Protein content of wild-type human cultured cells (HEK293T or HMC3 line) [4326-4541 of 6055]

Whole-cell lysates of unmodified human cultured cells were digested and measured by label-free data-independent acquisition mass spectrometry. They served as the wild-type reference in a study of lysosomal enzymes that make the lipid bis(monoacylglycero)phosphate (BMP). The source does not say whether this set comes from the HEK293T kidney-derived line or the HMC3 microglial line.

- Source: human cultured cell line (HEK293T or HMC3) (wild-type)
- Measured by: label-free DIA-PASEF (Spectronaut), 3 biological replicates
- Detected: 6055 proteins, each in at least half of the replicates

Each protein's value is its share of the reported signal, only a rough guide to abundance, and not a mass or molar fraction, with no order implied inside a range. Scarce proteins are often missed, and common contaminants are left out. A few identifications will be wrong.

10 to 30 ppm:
- ACAP2 Arf-GAP with coiled-coil, ANK repeat and PH domain-containing protein 2 [Q15057]
- ACP2 Lysosomal acid phosphatase [P11117]
- AGO2 Protein argonaute-2 [Q9UKV8]
- AIDA Axin interactor, dorsalization-associated protein [Q96BJ3]
- ALG1 Chitobiosyldiphosphodolichol beta-mannosyltransferase [Q9BT22]
- ALG9 Alpha-1,2-mannosyltransferase ALG9 [Q9H6U8]
- AMMECR1 Nuclear protein AMMECR1 [Q9Y4X0]
- ANXA1 Annexin A1 [P04083]
- ANXA4 Annexin A4 [P09525]
- APOBEC3B DNA dC->dU-editing enzyme APOBEC-3B [Q9UH17]
- ARID4B AT-rich interactive domain-containing protein 4B [Q4LE39]
- ARMH3 Armadillo-like helical domain-containing protein 3 [Q5T2E6]
- ASB6 Ankyrin repeat and SOCS box protein 6 [Q9NWX5]
- ATE1 Arginyl-tRNA--protein transferase 1 [O95260]
- ATG2B Autophagy-related protein 2 homolog B [Q96BY7]
- ATP7A Copper-transporting ATPase 1 [Q04656]
- ATP7B Copper-transporting ATPase 2 [P35670]
- B4GAT1 Beta-1,4-glucuronyltransferase 1 [O43505]
- BCL2L12 Bcl-2-like protein 12 [Q9HB09]
- BCL9 B-cell CLL/lymphoma 9 protein [O00512]
- BORCS5 BLOC-1-related complex subunit 5 [Q969J3]
- BRAP BRCA1-associated protein [Q7Z569]
- BUB1 Mitotic checkpoint serine/threonine-protein kinase BUB1 [O43683]
- C5orf22 UPF0489 protein C5orf22 [Q49AR2]
- CACTIN Splicing factor Cactin [Q8WUQ7]
- CAMK1 Calcium/calmodulin-dependent protein kinase type 1 [Q14012]
- CAMSAP1 Calmodulin-regulated spectrin-associated protein 1 [Q5T5Y3]
- CAMSAP3 Calmodulin-regulated spectrin-associated protein 3 [Q9P1Y5]
- CARMIL1 F-actin-uncapping protein LRRC16A [Q5VZK9]
- CCDC117 Coiled-coil domain-containing protein 117 [Q8IWD4]
- CCDC8 Coiled-coil domain containing 8 [A0A8V8TMN3]
- CCDC88A Girdin [Q3V6T2]
- CCDC9 Coiled-coil domain-containing protein 9 [Q9Y3X0]
- CD99L2 CD99 antigen-like protein 2 [Q8TCZ2]
- CDC26 Anaphase-promoting complex subunit CDC26 [Q8NHZ8]
- CDC42EP4 Cdc42 effector protein 4 [Q9H3Q1]
- CDK5RAP1 Mitochondrial tRNA methylthiotransferase CDK5RAP1 [Q96SZ6]
- CEP41 Centrosomal protein of 41 kDa [Q9BYV8]
- CEP78 Centrosomal protein of 78 kDa [Q5JTW2]
- CETN3 Centrin-3 [O15182]
- CHD7 Chromodomain-helicase-DNA-binding protein 7 [Q9P2D1]
- CLCN7 H(+)/Cl(-) exchange transporter 7 [P51798]
- COG7 Conserved oligomeric Golgi complex subunit 7 [P83436]
- COQ3 Ubiquinone biosynthesis O-methyltransferase, mitochondrial [Q9NZJ6]
- COX19 Cytochrome c oxidase assembly protein COX19 [Q49B96]
- CRELD2 Protein disulfide isomerase CRELD2 [Q6UXH1]
- CROT Peroxisomal carnitine O-octanoyltransferase [Q9UKG9]
- CTTNBP2NL CTTNBP2 N-terminal-like protein [Q9P2B4]
- DAG1 Dystroglycan 1 [Q14118]
- DAGLB Diacylglycerol lipase-beta [Q8NCG7]
- DCTN5 Dynactin subunit 5 [Q9BTE1]
- DDX59 Probable ATP-dependent RNA helicase DDX59 [Q5T1V6]
- DIS3L2 DIS3-like exonuclease 2 [Q8IYB7]
- DNAJB4 DnaJ homolog subfamily B member 4 [Q9UDY4]
- DNMT3B DNA (cytosine-5)-methyltransferase 3B [Q9UBC3]
- DPH7 Diphthine methyltransferase [Q9BTV6]
- DTNBP1 Dysbindin [Q96EV8]
- DYNC2I1 Cytoplasmic dynein 2 intermediate chain 1 [Q8WVS4]
- EDEM3 ER degradation-enhancing alpha-mannosidase-like protein 3 [Q9BZQ6]
- EEF1AKMT4/EEF1AKMT4-ECE2 EEF1A lysine methyltransferase 4 [P0DPD7]
- EP300 Histone acetyltransferase p300 [Q09472]
- EPS8 Epidermal growth factor receptor kinase substrate 8 [Q12929]
- ERBIN Erbin [Q96RT1]
- FADS2 Acyl-CoA 6-desaturase [O95864]
- FARP2 FERM, ARHGEF and pleckstrin domain-containing protein 2 [O94887]
- FBRS Fibrosin [J3KNZ9]
- FBXO44 F-box only protein 44 [Q9H4M3]
- FYTTD1 UAP56-interacting factor [Q96QD9]
- GALNT2 Polypeptide N-acetylgalactosaminyltransferase 2 [Q10471]
- GHDC GH3 domain-containing protein [Q8N2G8]
- GIT2 ARF GTPase-activating protein GIT2 [Q14161]
- GM2A Ganglioside GM2 activator [P17900]
- GMEB1 Glucocorticoid modulatory element-binding protein 1 [Q9Y692]
- GMEB2 Glucocorticoid modulatory element-binding protein 2 [Q9UKD1]
- GOSR2 Golgi SNAP receptor complex member 2 [O14653]
- GPAT4 Glycerol-3-phosphate acyltransferase 4 [Q86UL3]
- GPN3 GPN-loop GTPase 3 [Q9UHW5]
- GPRIN1 G protein-regulated inducer of neurite outgrowth 1 [Q7Z2K8]
- GSE1 Genetic suppressor element 1 [Q14687]
- GSKIP GSK3B-interacting protein [Q9P0R6]
- GTF2A2 Transcription initiation factor IIA subunit 2 [P52657]
- GTF2H1 General transcription factor IIH subunit 1 [P32780]
- GTPBP3 5-taurinomethyluridine-[tRNA] synthase subunit GTPB3, mitochondrial [Q969Y2]
- H3-3A Histone H3.3 [P84243]
- HEL-S-90n Nicotinate-nucleotide pyrophosphorylase [carboxylating] [V9HWJ5]
- HERC4 Probable E3 ubiquitin-protein ligase HERC4 [Q5GLZ8]
- HIP1R Huntingtin-interacting protein 1-related protein [O75146]
- HMGCL Hydroxymethylglutaryl-CoA lyase, mitochondrial [P35914]
- HUS1 Checkpoint protein HUS1 [O60921]
- ILRUN Protein ILRUN [Q9H6K1]
- INTS12 Integrator complex subunit 12 [Q96CB8]
- INTS5 Integrator complex subunit 5 [Q6P9B9]
- INTS8 Integrator complex subunit 8 [Q75QN2]
- IQSEC1 IQ motif and SEC7 domain-containing protein 1 [Q6DN90]
- ITSN1 ITSN1 [A0A2X0TVY8]
- JMY Junction-mediating and -regulatory protein [Q8N9B5]
- KATNB1 Katanin p80 WD40 repeat-containing subunit B1 [Q9BVA0]
- KDSR 3-ketodihydrosphingosine reductase [Q06136]
- KLHDC3 Kelch domain-containing protein 3 [Q9BQ90]
- KTI12 Protein KTI12 homolog [Q96EK9]
- LCMT1 Leucine carboxyl methyltransferase 1 [Q9UIC8]
- LDAH Lipid droplet-associated hydrolase [Q9H6V9]
- LIN37 Protein lin-37 homolog [Q96GY3]
- LMF2 Lipase maturation factor 2 [Q9BU23]
- LPCAT2 Lysophosphatidylcholine acyltransferase 2 [Q7L5N7]
- LPCAT3 Lysophospholipid acyltransferase 5 [Q6P1A2]
- LRCH3 DISP complex protein LRCH3 [Q96II8]
- LRRC41 Leucine-rich repeat-containing protein 41 [Q15345]
- MAP1A Microtubule-associated protein 1A [P78559]
- MELK Maternal embryonic leucine zipper kinase [Q14680]
- MFN2 Mitofusin-2 [O95140]
- MGA MAX gene-associated protein [Q8IWI9]
- MKL1 MKL1 protein [A4FUJ8]
- MMP24OS Protein MMP24OS [A0A0U1RRL7]
- MNAT1 CDK-activating kinase assembly factor MAT1 [P51948]
- MOSPD2 Motile sperm domain-containing protein 2 [Q8NHP6]
- MPC2 Mitochondrial pyruvate carrier 2 [O95563]
- MRPL55 Large ribosomal subunit protein mL55 [Q7Z7F7]
- MTHFR Methylenetetrahydrofolate reductase (NADPH) [P42898]
- MTMR14 Phosphatidylinositol-3,5-bisphosphate 3-phosphatase MTMR14 [Q8NCE2]
- MTMR2 Phosphatidylinositol-3,5-bisphosphate 3-phosphatase MTMR2 [Q13614]
- MYO1E Unconventional myosin-Ie [Q12965]
- NFXL1 NF-X1-type zinc finger protein NFXL1 [Q6ZNB6]
- NIPSNAP3A Protein NipSnap homolog 3A [Q9UFN0]
- NME6 Nucleoside diphosphate kinase 6 [O75414]
- NPC1 Niemann-Pick C1 protein [A0A0A8JCD0]
- NSL1 Kinetochore-associated protein NSL1 homolog [Q96IY1]
- NT5C3A Cytosolic 5'-nucleotidase 3A [Q9H0P0]
- NUDT4 Diphosphoinositol polyphosphate phosphohydrolase 2 [Q9NZJ9]
- OIP5 Protein Mis18-beta [O43482]
- OXR1 Oxidation resistance protein 1 [Q8N573]
- PARS2 Probable proline--tRNA ligase, mitochondrial [Q7L3T8]
- PDCL Phosducin-like protein [Q13371]
- PDE4DIP Myomegalin [Q5VU43]
- PDLIM3 PDZ and LIM domain protein 3 [Q53GG5]
- PHF2 Lysine-specific demethylase PHF2 [O75151]
- PI4K2A Phosphatidylinositol 4-kinase type 2-alpha [Q9BTU6]
- PLA2G15 Lysosomal phospholipase A and acyltransferase [Q8NCC3]
- PNISR Arginine/serine-rich protein PNISR [Q8TF01]
- PODXL Podocalyxin [O00592]
- POLR2M DNA-directed RNA polymerase II subunit GRINL1A, isoforms 4/5 [Q6EEV4]
- POP4 Ribonuclease P protein subunit p29 [O95707]
- PRORP Mitochondrial ribonuclease P catalytic subunit [O15091]
- PRTFDC1 Phosphoribosyltransferase domain-containing protein 1 [Q9NRG1]
- PTPN9 Tyrosine-protein phosphatase non-receptor type 9 [P43378]
- PTTG1/PTTG2 Securin [O95997]
- RAB24 Ras-related protein Rab-24 [Q969Q5]
- RAB34 Ras-related protein Rab-34 [Q9BZG1]
- RANBP10 Ran-binding protein 10 [Q6VN20]
- RBIS Ribosomal biogenesis factor [Q8N0T1]
- RBM23 Probable RNA-binding protein 23 [Q86U06]
- RECQL4 ATP-dependent DNA helicase Q4 [O94761]
- RECQL5 ATP-dependent DNA helicase Q5 [O94762]
- REEP4 Receptor expression-enhancing protein 4 [Q9H6H4]
- RFLNB Refilin-B [Q8N5W9]
- RGS10 Regulator of G-protein signaling 10 [O43665]
- RTKN Rhotekin [Q9BST9]
- RTL8C Retrotransposon Gag-like protein 8C [A6ZKI3]
- SAMD4B Protein Smaug homolog 2 [Q5PRF9]
- SAP130 Histone deacetylase complex subunit SAP130 [Q9H0E3]
- SASS6 Spindle assembly abnormal protein 6 homolog [Q6UVJ0]
- SATB2 DNA-binding protein SATB2 [Q9UPW6]
- SDK2 Protein sidekick-2 [Q58EX2]
- SEC14L1 SEC14-like 1 (S. cerevisiae), isoform CRA_a [A5PLM6]
- SIKE1 Suppressor of IKBKE 1 [Q9BRV8]
- SIRT2 NAD-dependent protein deacetylase sirtuin-2 [Q8IXJ6]
- SIRT5 NAD-dependent protein deacylase sirtuin-5, mitochondrial [Q9NXA8]
- SLBP Histone RNA hairpin-binding protein [Q14493]
- SLC20A1 Sodium-dependent phosphate transporter 1 [Q8WUM9]
- SLC25A19 Mitochondrial thiamine pyrophosphate carrier [Q9HC21]
- SLC38A1 Sodium-coupled neutral amino acid symporter 1 [Q9H2H9]
- SLC39A14 Metal cation symporter ZIP14 [Q15043]
- SLC7A6 Y+L amino acid transporter 2 [Q92536]
- SORT1 Sortilin [Q99523]
- SPATS2 Spermatogenesis-associated serine-rich protein 2 [Q86XZ4]
- SPRYD7 SPRY domain-containing protein 7 [Q5W111]
- SPTY2D1 Protein SPT2 homolog [Q68D10]
- SS18 Synovial sarcoma translocation, chromosome 18, isoform CRA_b [A4PIV7]
- STAG1 Cohesin subunit SA-1 [Q8WVM7]
- STAT2 Signal transducer and activator of transcription 2 [P52630]
- STK38L Serine/threonine-protein kinase 38-like [Q9Y2H1]
- STOM Stomatin [P27105]
- SUOX Sulfite oxidase, mitochondrial [P51687]
- SUSD5 Sushi domain-containing protein 5 [O60279]
- SYF2 Pre-mRNA-splicing factor SYF2 [O95926]
- TACC1 Transforming acidic coiled-coil-containing protein 1 [O75410]
- TAF12 Transcription initiation factor TFIID subunit 12 [Q16514]
- TATDN3 Deoxyribonuclease TATDN3 [Q17R31]
- TBC1D22A TBC1 domain family member 22A [Q8WUA7]
- TDRD3 Tudor domain-containing protein 3 [Q9H7E2]
- TENT4B Terminal nucleotidyltransferase 4B [Q8NDF8]
- TFDP1 Transcription factor Dp-1 [Q14186]
- THADA tRNA (32-2'-O)-methyltransferase regulator THADA [Q6YHU6]
- TIPIN TIMELESS-interacting protein [Q9BVW5]
- TMEM192 Transmembrane protein 192 [Q8IY95]
- TMT1A Thiol S-methyltransferase TMT1A [Q9H8H3]
- TOM1L2 TOM1-like protein 2 [Q6ZVM7]
- TRAF6 TNF receptor-associated factor 6 [Q9Y4K3]
- TRAPPC6B Trafficking protein particle complex subunit 6B [Q86SZ2]
- TRMT13 tRNA:m(4)X modification enzyme TRM13 homolog [Q9NUP7]
- TTI2 TELO2-interacting protein 2 [Q6NXR4]
- TUT4 Terminal uridylyltransferase 4 [Q5TAX3]
- UBXN6 UBX domain-containing protein 6 [Q9BZV1]
- URGCP Up-regulator of cell proliferation [Q8TCY9]
- UXT Protein UXT [Q9UBK9]
- VAMP8 Vesicle-associated membrane protein 8 [Q9BV40]
- VMA12 Vacuolar ATPase assembly protein VMA12 [Q8N511]
- VPS37B Vacuolar protein sorting-associated protein 37B [Q9H9H4]
- VPS37C Vacuolar protein sorting-associated protein 37C [A5D8V6]
- WDR62 WD repeat-containing protein 62 [O43379]
- WFS1 Wolframin [O76024]
- XRCC3 DNA repair protein XRCC3 [O43542]
- YIF1A Protein YIF1A [O95070]
- ZFC3H1 Zinc finger C3H1 domain-containing protein [O60293]
- ZNF512B Zinc finger protein 512B [Q96KM6]
- ZYG11B Protein zyg-11 homolog B [Q9C0D3]